pstS (Phosphate-binding protein PstS), Escherichia coli

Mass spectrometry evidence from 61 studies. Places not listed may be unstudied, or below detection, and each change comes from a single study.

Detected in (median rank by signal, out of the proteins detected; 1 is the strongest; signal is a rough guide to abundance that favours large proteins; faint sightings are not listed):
cultured cells (Escherichia coli with Escherichia phage hildybeyeler) [rank 230 of 2400 (1 study)]
adhered cells [rank 380 of 950 (1 study)]
biofilm [rank 610 of 2100 (2 studies, 480 to 750)]
cultured cells (Escherichia coli with Escherichia virus T7) [rank 700 of 2700 (1 study)]
cultured cells [rank 620 of 1700 (50 studies, middle half 460 to 810)]

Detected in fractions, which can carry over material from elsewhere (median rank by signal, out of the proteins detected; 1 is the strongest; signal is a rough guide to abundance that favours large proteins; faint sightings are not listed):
cultured cells, cell surface [rank 86 of 700 (1 study)]
cultured cells, extracellular vesicles [rank 150 of 580 (1 study)]
cultured cells, insoluble fraction [rank 550 of 2100 (1 study)]

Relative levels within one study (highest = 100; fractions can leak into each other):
fractions of cultured cells: membrane vesicles, gradient fraction 4 100, membrane vesicles, gradient fraction 3 94, membrane vesicles, gradient fraction 5 92, membrane vesicles, gradient fraction 2 86, down to membrane vesicles 51

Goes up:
Escherichia coli K-12 MG1655 cells | L31 deletion vs wild type | 12x (n=3)
Escherichia coli MG1655 cells grown in LB | dnaKJ deletion vs wild type | 1.8x (n=2)
Escherichia coli MG1655 cells grown in LB | dnaKJ and lon deletion vs wild type | 1.9x (n=2)
Escherichia coli BW25113 cultures | ssrA deletion vs wild type, mid-log in LB | 1.6x (n=3)
Escherichia coli BW25113 cultures carrying the pMW118 vector | CP4-57 prophage deletion vs wild type, both with pMW118 vector | 1.8x (n=3)
Escherichia coli MG1655 cultures | CP4-57 prophage deletion vs wild type, mid-log in LB | 1.6x (n=3)
Escherichia coli MG1655 cultures | ssrA deletion vs wild type, mid-log in LB | 2.1x (n=3)
Escherichia coli K-12 cells | editing-deficient IleRS vs wild-type IleRS, both with clpB deletion and valine added | 2x (n=4)
Escherichia coli K-12 cells | editing-deficient IleRS vs wild-type IleRS, both with clpB deletion and norvaline added | 1.6x (n=4)
Escherichia coli K-12 cells | valine added vs no addition, editing-deficient IleRS with clpB deletion | 2x (n=4)
Escherichia coli K-12 cells | valine added vs no addition, editing-deficient IleRS | 1.9x (n=4)
Escherichia coli K-12 MG1655 cells grown in MOPS glucose minimal medium | fur ryhB double deletion vs wild type, anaerobic growth | 2.9x (n=3)
Escherichia coli K-12 cells growing in LB | 45 min outgrowth vs stationary phase (0 min) | 3x (n=2)
Escherichia coli K-12 cells growing in LB | 90 min outgrowth vs stationary phase (0 min) | 1.5x (n=2)
Escherichia coli MG1655 cultures grown to mid-log phase | relA spoT double mutant vs wild type | 2.2x (n=3)
engineered formatotrophic Escherichia coli K4 strains | evolved K4Me1 vs K4e parental strain | 2.3x (n=3)
engineered formatotrophic Escherichia coli K4 strains | evolved K4Me2 vs K4e parental strain | 3x (n=3)
engineered E. coli strain MX203 cultures | 0.05 mM IPTG vs no IPTG, phaB plasmid | 2.2x (n=3)
engineered E. coli strain MX203 cultures | 0.5 mM IPTG vs no IPTG, phaB plasmid | 2.6x (n=3)
human SNU-C5 colorectal cancer cells | EPEC-0 infection (2 h) vs uninfected | 5.1x (n=2)
human SNU-C5 colorectal cancer cells | EPEC-1 infection (2 h) vs uninfected | 25x (n=2)
human SNU-C5 colorectal cancer cells | EPEC-2 infection (2 h) vs uninfected | 18x (n=2)
human SNU-C5 colorectal cancer cells | EPEC-1 TirAA infection (2 h) vs uninfected | 37x (n=2)

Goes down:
Escherichia coli W3110 Δrha cells carrying a rhamnose-inducible expression vector, grown in LB | periplasmic hGH production (Hbp signal peptide) vs empty vector | quantified only in empty vector (n=3)
Escherichia coli W3110 Δrha cells carrying a rhamnose-inducible expression vector, grown in LB | periplasmic hGH production (OmpA signal peptide) vs empty vector | quantified only in empty vector (n=3)
Escherichia coli W3110 Δrha cells carrying a rhamnose-inducible expression vector, grown in LB | periplasmic hGH production (PhoA signal peptide) vs empty vector | quantified only in empty vector (n=3)
Escherichia coli K12 cells recovered from titanium discs after 24 h | nanopillar surface NW-850-5 vs smooth titanium control surface | 2.1x (n=3)
extraintestinal pathogenic Escherichia coli strain UTI89 grown in LB to mid-log phase | miaA deletion vs wild type | 2.3x (n=3)
Escherichia coli K-12 DH5α cells grown in M9LB medium | exponential phase vs lag phase | 1.7x (n=3)
Escherichia coli K-12 MG1655 cells grown in Gutnick minimal medium and nitrogen-starved for 24 h | hfq deletion vs wild type | 1.7x (n=3)